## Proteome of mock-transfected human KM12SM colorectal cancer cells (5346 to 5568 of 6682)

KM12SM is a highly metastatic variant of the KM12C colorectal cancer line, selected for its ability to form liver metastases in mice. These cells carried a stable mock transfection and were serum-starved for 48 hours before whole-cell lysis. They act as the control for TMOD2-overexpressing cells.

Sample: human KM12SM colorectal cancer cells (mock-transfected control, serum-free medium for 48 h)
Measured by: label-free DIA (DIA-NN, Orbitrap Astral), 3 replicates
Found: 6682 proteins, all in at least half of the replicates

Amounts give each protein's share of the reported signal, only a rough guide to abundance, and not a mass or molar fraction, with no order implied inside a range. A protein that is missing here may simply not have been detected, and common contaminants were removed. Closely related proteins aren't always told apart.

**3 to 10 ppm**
{"gene": "ACSF2", "protein": "Medium-chain acyl-CoA ligase ACSF2, mitochondrial"}
{"gene": "ACVR1", "protein": "Activin receptor type-1"}
{"gene": "ADISSP", "protein": "Adipose-secreted signaling protein"}
{"gene": "ADSS1", "protein": "Adenylosuccinate synthetase isozyme 1"}
{"gene": "AGFG2", "protein": "Arf-GAP domain and FG repeat-containing protein 2"}
{"gene": "AKAP12", "protein": "A-kinase anchor protein 12"}
{"gene": "ALG10", "protein": "Dol-P-Glc:Glc(2)Man(9)GlcNAc(2)-PP-Dol alpha-1,2-glucosyltransferase"}
{"gene": "ALKBH7", "protein": "Alpha-ketoglutarate-dependent dioxygenase alkB homolog 7, mitochondrial"}
{"gene": "ANAPC2", "protein": "Anaphase-promoting complex subunit 2"}
{"gene": "AP5M1", "protein": "AP-5 complex subunit mu-1"}
{"gene": "ARHGEF10L", "protein": "Rho guanine nucleotide exchange factor 10-like protein"}
{"gene": "ARID4B", "protein": "AT-rich interactive domain-containing protein 4B"}
{"gene": "ARSA", "protein": "Arylsulfatase A"}
{"gene": "ATAD5", "protein": "ATPase family AAA domain-containing protein 5"}
{"gene": "ATN1", "protein": "Atrophin-1"}
{"gene": "ATP13A3", "protein": "Polyamine-transporting ATPase 13A3"}
{"gene": "ATRAID", "protein": "All-trans retinoic acid-induced differentiation factor"}
{"gene": "BCL9L", "protein": "B-cell CLL/lymphoma 9-like protein"}
{"gene": "BLOC1S5", "protein": "Biogenesis of lysosome-related organelles complex 1 subunit 5"}
{"gene": "BMP2K", "protein": "BMP-2-inducible protein kinase"}
{"gene": "BRD1", "protein": "Bromodomain-containing protein 1"}
{"gene": "BUB1", "protein": "Mitotic checkpoint serine/threonine-protein kinase BUB1"}
{"gene": "C6orf120", "protein": "UPF0669 protein C6orf120"}
{"gene": "CAMSAP2", "protein": "Calmodulin-regulated spectrin-associated protein 2"}
{"gene": "CAPN5", "protein": "Calpain-5"}
{"gene": "CASC3", "protein": "Protein CASC3"}
{"gene": "CAVIN3", "protein": "Caveolae-associated protein 3"}
{"gene": "CBLB", "protein": "E3 ubiquitin-protein ligase CBL-B"}
{"gene": "CCDC174", "protein": "Coiled-coil domain-containing protein 174"}
{"gene": "CDAN1", "protein": "Codanin-1"}
{"gene": "CDYL", "protein": "Chromodomain Y-like protein"}
{"gene": "CEP250", "protein": "Centrosome-associated protein CEP250"}
{"gene": "CEP44", "protein": "Centrosomal protein of 44 kDa"}
{"gene": "CEP76", "protein": "Centrosomal protein of 76 kDa"}
{"gene": "CFAP97", "protein": "Cilia- and flagella-associated protein 97"}
{"gene": "CHST14", "protein": "Carbohydrate sulfotransferase 14"}
{"gene": "CLSTN1", "protein": "Calsyntenin-1"}
{"gene": "CNOT6", "protein": "CCR4-NOT transcription complex subunit 6"}
{"gene": "COMMD1", "protein": "COMM domain-containing protein 1"}
{"gene": "COMMD9", "protein": "COMM domain-containing protein 9"}
{"gene": "CRELD1", "protein": "Protein disulfide isomerase CRELD1"}
{"gene": "CSNK1E", "protein": "Casein kinase I isoform epsilon"}
{"gene": "CTDNEP1", "protein": "CTD nuclear envelope phosphatase 1"}
{"gene": "DCAF16", "protein": "DDB1- and CUL4-associated factor 16"}
{"gene": "DDX11", "protein": "ATP-dependent DNA helicase DDX11"}
{"gene": "DDX59", "protein": "Probable ATP-dependent RNA helicase DDX59"}
{"gene": "DENND6A", "protein": "Protein DENND6A"}
{"gene": "DHDDS", "protein": "Dehydrodolichyl diphosphate synthase complex subunit DHDDS"}
{"gene": "DMXL1", "protein": "DmX-like protein 1"}
{"gene": "DNAJC21", "protein": "DnaJ homolog subfamily C member 21"}
{"gene": "DSTYK", "protein": "Dual serine/threonine and tyrosine protein kinase"}
{"gene": "ENKD1", "protein": "Enkurin domain-containing protein 1"}
{"gene": "EP300", "protein": "Histone acetyltransferase p300"}
{"gene": "EP400", "protein": "E1A-binding protein p400"}
{"gene": "EPS8L2", "protein": "Epidermal growth factor receptor kinase substrate 8-like protein 2"}
{"gene": "ERF", "protein": "ETS domain-containing transcription factor ERF"}
{"gene": "ERN2", "protein": "Serine/threonine-protein kinase/endoribonuclease IRE2"}
{"gene": "ESS2", "protein": "Splicing factor ESS-2 homolog"}
{"gene": "EXPH5", "protein": "Exophilin-5"}
{"gene": "FAM76B", "protein": "Protein FAM76B"}
{"gene": "FARS2", "protein": "Phenylalanine--tRNA ligase, mitochondrial"}
{"gene": "FBXO30", "protein": "F-box only protein 30"}
{"gene": "FBXO38", "protein": "F-box only protein 38"}
{"gene": "FKBP14", "protein": "Peptidyl-prolyl cis-trans isomerase FKBP14"}
{"gene": "GABARAP", "protein": "Gamma-aminobutyric acid receptor-associated protein"}
{"gene": "GCAT", "protein": "2-amino-3-ketobutyrate coenzyme A ligase, mitochondrial"}
{"gene": "GIGYF1", "protein": "GRB10-interacting GYF protein 1"}
{"gene": "GMPR", "protein": "GMP reductase 1"}
{"gene": "GNB1L", "protein": "Guanine nucleotide-binding protein subunit beta-like protein 1"}
{"gene": "GRAMD4", "protein": "GRAM domain-containing protein 4"}
{"gene": "GXYLT1", "protein": "Glucoside xylosyltransferase 1"}
{"gene": "HAUS1", "protein": "HAUS augmin-like complex subunit 1"}
{"gene": "HDAC4", "protein": "Histone deacetylase 4"}
{"gene": "HEBP2", "protein": "Heme-binding protein 2"}
{"gene": "HELZ", "protein": "Probable helicase with zinc finger domain"}
{"gene": "HIKESHI", "protein": "Protein Hikeshi"}
{"gene": "HIVEP2", "protein": "Transcription factor HIVEP2"}
{"gene": "HPS3", "protein": "BLOC-2 complex member HPS3"}
{"gene": "HTT", "protein": "Huntingtin"}
{"gene": "IFIH1", "protein": "Interferon-induced helicase C domain-containing protein 1"}
{"gene": "IFITM3", "protein": "Interferon-induced transmembrane protein 3"}
{"gene": "IFNGR1", "protein": "Interferon gamma receptor 1"}
{"gene": "IFT172", "protein": "Intraflagellar transport protein 172 homolog"}
{"gene": "IFT70B", "protein": "Intraflagellar transport protein 70B"}
{"gene": "IGSF3", "protein": "Immunoglobulin superfamily member 3"}
{"gene": "IGSF8", "protein": "Immunoglobulin superfamily member 8"}
{"gene": "IKBKB", "protein": "Inhibitor of nuclear factor kappa-B kinase subunit beta"}
{"gene": "INO80", "protein": "Chromatin-remodeling ATPase INO80"}
{"gene": "INO80E", "protein": "INO80 complex subunit E"}
{"gene": "INPP5B", "protein": "Type II inositol 1,4,5-trisphosphate 5-phosphatase"}
{"gene": "IRF2BPL", "protein": "Probable E3 ubiquitin-protein ligase IRF2BPL"}
{"gene": "JMJD4", "protein": "2-oxoglutarate and iron-dependent oxygenase JMJD4"}
{"gene": "JUND", "protein": "Transcription factor JunD"}
{"gene": "KANSL3", "protein": "KAT8 regulatory NSL complex subunit 3"}
{"gene": "KBTBD11", "protein": "Kelch repeat and BTB domain-containing protein 11"}
{"gene": "KCNN4", "protein": "Intermediate conductance calcium-activated potassium channel protein 4"}
{"gene": "KDM2B", "protein": "Lysine-specific demethylase 2B"}
{"gene": "KIF18B", "protein": "Kinesin-like protein KIF18B"}
{"gene": "KLHL12", "protein": "Kelch-like protein 12"}
{"gene": "KPNA5", "protein": "Importin subunit alpha-6"}
{"gene": "LDLRAP1", "protein": "Low density lipoprotein receptor adapter protein 1"}
{"gene": "LENG8", "protein": "Leukocyte receptor cluster member 8"}
{"gene": "LMBR1", "protein": "Limb region 1 protein homolog"}
{"gene": "LMBRD2", "protein": "G-protein coupled receptor-associated protein LMBRD2"}
{"gene": "LZIC", "protein": "Protein LZIC"}
{"gene": "MAFF", "protein": "Transcription factor MafF"}
{"gene": "MAGI1", "protein": "Membrane-associated guanylate kinase, WW and PDZ domain-containing protein 1"}
{"gene": "MAN2B2", "protein": "Epididymis-specific alpha-mannosidase"}
{"gene": "MAPDA", "protein": "N6-Methyl-AMP deaminase"}
{"gene": "MAPK3", "protein": "Mitogen-activated protein kinase 3"}
{"gene": "MBTD1", "protein": "MBT domain-containing protein 1"}
{"gene": "MCRIP2", "protein": "MAPK regulated corepressor interacting protein 2"}
{"gene": "MECP2", "protein": "Methyl-CpG-binding protein 2"}
{"gene": "MIF4GD", "protein": "MIF4G domain-containing protein"}
{"gene": "MKKS", "protein": "Alternative protein MKKS"}
{"gene": "MMS22L", "protein": "Protein MMS22-like"}
{"gene": "MRPL52", "protein": "Large ribosomal subunit protein mL52"}
{"gene": "MRPS17", "protein": "Small ribosomal subunit protein uS17m"}
{"gene": "MRPS24", "protein": "Small ribosomal subunit protein uS3m"}
{"gene": "MTFR2", "protein": "Mitochondrial fission regulator 2"}
{"gene": "MTG2", "protein": "Mitochondrial ribosome-associated GTPase 2"}
{"gene": "NCR3LG1", "protein": "Natural cytotoxicity triggering receptor 3 ligand 1"}
{"gene": "NKIRAS1", "protein": "NF-kappa-B inhibitor-interacting Ras-like protein 1"}
{"gene": "NKTR", "protein": "NK-tumor recognition protein"}
{"gene": "NRDE2", "protein": "Nuclear exosome regulator NRDE2"}
{"gene": "NUBPL", "protein": "Iron-sulfur cluster transfer protein NUBPL"}
{"gene": "ORC1", "protein": "Origin recognition complex subunit 1"}
{"gene": "OSBPL5", "protein": "Oxysterol-binding protein-related protein 5"}
{"gene": "PARP12", "protein": "Protein mono-ADP-ribosyltransferase PARP12"}
{"gene": "PARP9", "protein": "Protein mono-ADP-ribosyltransferase PARP9"}
{"gene": "PDE8A", "protein": "High affinity cAMP-specific and IBMX-insensitive 3',5'-cyclic phosphodiesterase 8A"}
{"gene": "PDLIM2", "protein": "PDZ and LIM domain protein 2"}
{"gene": "PHLDB1", "protein": "Pleckstrin homology-like domain family B member 1"}
{"gene": "PHRF1", "protein": "PHD and RING finger domain-containing protein 1"}
{"gene": "PIK3C2B", "protein": "Phosphatidylinositol 4-phosphate 3-kinase C2 domain-containing subunit beta"}
{"gene": "PIK3CA", "protein": "Phosphatidylinositol 4,5-bisphosphate 3-kinase catalytic subunit alpha isoform"}
{"gene": "PIP4P2", "protein": "Type 2 phosphatidylinositol 4,5-bisphosphate 4-phosphatase"}
{"gene": "PIP5K1A", "protein": "Phosphatidylinositol 4-phosphate 5-kinase type-1 alpha"}
{"gene": "PLEKHH3", "protein": "Pleckstrin homology domain-containing family H member 3"}
{"gene": "PLPP6", "protein": "Polyisoprenoid diphosphate/phosphate phosphohydrolase PLPP6"}
{"gene": "POGLUT3", "protein": "Protein O-glucosyltransferase 3"}
{"gene": "POLR1F", "protein": "DNA-directed RNA polymerase I subunit RPA43"}
{"gene": "POLR2L", "protein": "DNA-directed RNA polymerases I, II, and III subunit RPABC5"}
{"gene": "POSTN", "protein": "Periostin"}
{"gene": "PPFIBP2", "protein": "Liprin-beta-2"}
{"gene": "PRCP", "protein": "Lysosomal Pro-X carboxypeptidase"}
{"gene": "PRKCZ", "protein": "Protein kinase C zeta type"}
{"gene": "PRMT3", "protein": "Protein arginine N-methyltransferase 3"}
{"gene": "RAD17", "protein": "Cell cycle checkpoint protein RAD17"}
{"gene": "RBMS1", "protein": "RNA-binding motif, single-stranded-interacting protein 1"}
{"gene": "RING1", "protein": "E3 ubiquitin-protein ligase RING1"}
{"gene": "RIOX1", "protein": "Ribosomal oxygenase 1"}
{"gene": "RUSC1", "protein": "AP-4 complex accessory subunit RUSC1"}
{"gene": "RWDD2B", "protein": "RWD domain-containing protein 2B"}
{"gene": "SDC1", "protein": "Syndecan-1"}
{"gene": "SDSL", "protein": "Serine dehydratase-like"}
{"gene": "SEC14L2", "protein": "SEC14-like protein 2"}
{"gene": "SELENOH", "protein": "Selenoprotein H"}
{"gene": "SELENOO", "protein": "Protein adenylyltransferase SelO, mitochondrial"}
{"gene": "SENP2", "protein": "Sentrin-specific protease 2"}
{"gene": "SETD2", "protein": "Histone-lysine N-methyltransferase SETD2"}
{"gene": "SEZ6L2", "protein": "Seizure 6-like protein 2"}
{"gene": "SH2B1", "protein": "SH2B adapter protein 1"}
{"gene": "SHROOM3", "protein": "Protein Shroom3"}
{"gene": "SIK3", "protein": "Serine/threonine-protein kinase SIK3"}
{"gene": "SLC7A6", "protein": "Y+L amino acid transporter 2"}
{"gene": "SLC9A6", "protein": "Sodium/hydrogen exchanger 6"}
{"gene": "SMAD3", "protein": "Mothers against decapentaplegic homolog 3"}
{"gene": "SMARCAD1", "protein": "SWI/SNF-related matrix-associated actin-dependent regulator of chromatin subfamily A containing DEAD/H box 1"}
{"gene": "SMC6", "protein": "Structural maintenance of chromosomes protein 6"}
{"gene": "SMG5", "protein": "Nonsense-mediated mRNA decay factor SMG5"}
{"gene": "SOWAHC", "protein": "Ankyrin repeat domain-containing protein SOWAHC"}
{"gene": "SP100", "protein": "Nuclear autoantigen Sp-100"}
{"gene": "SPDL1", "protein": "Protein Spindly"}
{"gene": "SRGAP1", "protein": "SLIT-ROBO Rho GTPase-activating protein 1"}
{"gene": "SSX2IP", "protein": "Afadin- and alpha-actinin-binding protein"}
{"gene": "STAMBP", "protein": "STAM-binding protein"}
{"gene": "STBD1", "protein": "Starch-binding domain-containing protein 1"}
{"gene": "STK17B", "protein": "Serine/threonine-protein kinase 17B"}
{"gene": "TANGO6", "protein": "Transport and Golgi organization protein 6 homolog"}
{"gene": "TBC1D10A", "protein": "TBC1 domain family member 10A"}
{"gene": "TBP", "protein": "TATA-box-binding protein"}
{"gene": "TBPL1", "protein": "TATA box-binding protein-like 1"}
{"gene": "TFE3", "protein": "Transcription factor E3"}
{"gene": "TGFBRAP1", "protein": "Transforming growth factor-beta receptor-associated protein 1"}
{"gene": "THAP11", "protein": "THAP domain-containing protein 11"}
{"gene": "TIGD2", "protein": "Tigger transposable element-derived protein 2"}
{"gene": "TNRC6B", "protein": "Trinucleotide repeat-containing gene 6B protein"}
{"gene": "TNS3", "protein": "Tensin-3"}
{"gene": "TOP1MT", "protein": "DNA topoisomerase I, mitochondrial"}
{"gene": "TOR1B", "protein": "Torsin-1B"}
{"gene": "TRIM16", "protein": "Tripartite motif-containing protein 16"}
{"gene": "TRIM21", "protein": "E3 ubiquitin-protein ligase TRIM21"}
{"gene": "TRIO", "protein": "Triple functional domain protein"}
{"gene": "TRIP6", "protein": "Thyroid receptor-interacting protein 6"}
{"gene": "TSC2", "protein": "Tuberin"}
{"gene": "TTC13", "protein": "Tetratricopeptide repeat protein 13"}
{"gene": "TTLL2", "protein": "Probable tubulin polyglutamylase TTLL2"}
{"gene": "TUBGCP5", "protein": "Gamma-tubulin complex component 5"}
{"gene": "TVP23B", "protein": "Golgi apparatus membrane protein TVP23 homolog B"}
{"gene": "TXNRD3", "protein": "Thioredoxin reductase 3"}
{"gene": "TYSND1", "protein": "Peroxisomal leader peptide-processing protease"}
{"gene": "UBASH3B", "protein": "Ubiquitin-associated and SH3 domain-containing protein B"}
{"gene": "UBIAD1", "protein": "UbiA prenyltransferase domain-containing protein 1"}
{"gene": "UBXN6", "protein": "UBX domain-containing protein 6"}
{"gene": "UGT1A6", "protein": "UDP-glucuronosyltransferase 1A6"}
{"gene": "UQCC4", "protein": "Ubiquinol-cytochrome c reductase complex assembly factor 4"}
{"gene": "USP32", "protein": "Ubiquitin carboxyl-terminal hydrolase 32"}
{"gene": "USP34", "protein": "Ubiquitin carboxyl-terminal hydrolase 34"}
{"gene": "USP43", "protein": "Ubiquitin carboxyl-terminal hydrolase 43"}
{"gene": "USP9Y", "protein": "Ubiquitin carboxyl-terminal hydrolase 9Y"}
{"gene": "VHL", "protein": "von Hippel-Lindau disease tumor suppressor"}
{"gene": "VPS72", "protein": "Vacuolar protein sorting-associated protein 72 homolog"}
{"gene": "WDR20", "protein": "WD repeat-containing protein 20"}
{"gene": "WDR4", "protein": "tRNA (guanine-N(7)-)-methyltransferase non-catalytic subunit WDR4"}
{"gene": "YAP1", "protein": "Transcriptional coactivator YAP1"}
{"gene": "YEATS2", "protein": "YEATS domain-containing protein 2"}
{"gene": "ZNF148", "protein": "Zinc finger protein 148"}
{"gene": "ZNF629", "protein": "Zinc finger protein 629"}
{"gene": "ZNF768", "protein": "Zinc finger protein 768"}
{"gene": "ZNF830", "protein": "Zinc finger protein 830"}
{"gene": "ZNHIT2", "protein": "Zinc finger HIT domain-containing protein 2"}
{"gene": "ZNHIT6", "protein": "Box C/D snoRNA protein 1"}